topA – DNA topoisomerase 1 in Escherichia coli

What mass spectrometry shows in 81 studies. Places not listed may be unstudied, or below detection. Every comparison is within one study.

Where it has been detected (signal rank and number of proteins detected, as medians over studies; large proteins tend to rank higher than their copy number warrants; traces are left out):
cultured cells (Escherichia coli with Escherichia virus T7) | rank 250 of 2700 (1 study)
cultured cells (Escherichia coli with Piromyces finnis) | rank 270 of 1600 (1 study)
biofilm | rank 350 of 2100 (2 studies, 310 to 390)
cultured cells | rank 360 of 1700 (67 studies, middle half 250 to 490)
cultured cells (Escherichia coli with Eggerthella lenta) | rank 480 of 1300 (1 study)
cultured cells (Escherichia coli with Escherichia phage hildybeyeler) | rank 690 of 2400 (1 study)
adhered cells | rank 480 of 950 (1 study)
SNU-C5 cells (Homo sapiens with Escherichia coli) | rank 5100 of 9100 (1 study)

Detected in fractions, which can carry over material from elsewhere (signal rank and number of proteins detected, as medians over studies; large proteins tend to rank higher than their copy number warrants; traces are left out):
cultured cells, OOPS interphase | rank 21 of 1100 (1 study)
cultured cells, 20S particles | rank 75 of 1100 (1 study)
cultured cells, 30S ribosomal particles | rank 110 of 1000 (1 study)
cultured cells, membrane vesicles, gradient fraction 2 | rank 100 of 760 (1 study)
cultured cells, 50S ribosomal subunits | rank 140 of 560 (1 study)
cultured cells, membrane vesicles, gradient fraction 11 | rank 260 of 1900 (1 study)
cultured cells, 40S particles | rank 190 of 1000 (1 study)
colony biofilm, outer membrane and extracellular matrix | rank 170 of 610 (1 study)
cultured cells, membrane vesicles, gradient fraction 10 | rank 250 of 1100 (1 study)
cultured cells, 50S ribosomal particles | rank 220 of 860 (1 study)
cultured cells, insoluble fraction | rank 290 of 1100 (1 study)
cultured cells, soluble high molecular weight fraction | rank 380 of 1800 (1 study)
cultured cells, inclusion bodies | rank 310 of 1100 (1 study)
cultured cells, membrane vesicles | rank 380 of 1500 (1 study)
cultured cells, membrane vesicles, gradient fraction 3 | rank 410 of 1600 (1 study)
cultured cells, membrane vesicles, gradient fraction 8 | rank 510 of 2000 (1 study)
cultured cells, soluble fraction | rank 570 of 2100 (1 study)
cultured cells, membranes | rank 560 of 2000 (1 study)

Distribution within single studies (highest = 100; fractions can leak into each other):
fractions of cultured cells: membrane vesicles, gradient fraction 2 100, membrane vesicles, gradient fraction 11 63, membrane vesicles, gradient fraction 3 44, membrane vesicles, gradient fraction 10 44, down to membrane vesicles, gradient fraction 5 25
fractions of cultured cells: Tris-soluble fraction 100

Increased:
Escherichia coli MG1655 cells grown in LB | dnaKJ deletion vs wild type | 2.4x (n=2)
Escherichia coli MG1655 cells grown in LB | dnaKJ and lon deletion vs wild type | 3.1x (n=2)
Escherichia coli K-12 cells growing in LB | 90 min outgrowth vs stationary phase (0 min) | 2.6x (n=2)
Escherichia coli cells grown in M9 minimal medium | glucose plus casamino acids vs glucose only, strain LY177 | 2x (n=3)
human SNU-C5 colorectal cancer cells | EPEC-0 infection (2 h) vs uninfected | 6.2x (n=2)
human SNU-C5 colorectal cancer cells | EPEC-1 infection (2 h) vs uninfected | 32x (n=2)
human SNU-C5 colorectal cancer cells | EPEC-2 infection (2 h) vs uninfected | 24x (n=2)
human SNU-C5 colorectal cancer cells | EPEC-1 TirAA infection (2 h) vs uninfected | 38x (n=2)

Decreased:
Escherichia coli K-12 MG1655 cells grown in Gutnick minimal medium and nitrogen-starved for 24 h | hfq deletion vs wild type | 1.3x (n=3)
Escherichia coli K-12 MG1655 cultures | 5x rnpA49 amplification vs rnpA49 parent, both at 40 C | 1.5x (n=2)
Escherichia coli cells grown in M9 minimal medium | strain LY177 vs strain BW25113, both in glucose | 1.7x (n=3)

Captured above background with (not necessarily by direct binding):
anti-FLAG pull-downs from Escherichia coli K12 lysate with TEV elution | RpoB-SPA pull-down vs untagged K12 mock pull-down | 18x (n=3, technical repeats)
anti-FLAG pull-downs from formaldehyde-crosslinked Escherichia coli MG1655 cultures | RpoC-3xFLAG pull-down vs no-FLAG control pull-down | 2.7x (n=3)

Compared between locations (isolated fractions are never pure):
Escherichia coli K-12 MG1655 cells grown in LB to early stationary phase | Tris/Triton X-100-soluble fraction vs Tris-soluble fraction | quantified only in Tris-soluble (n=3)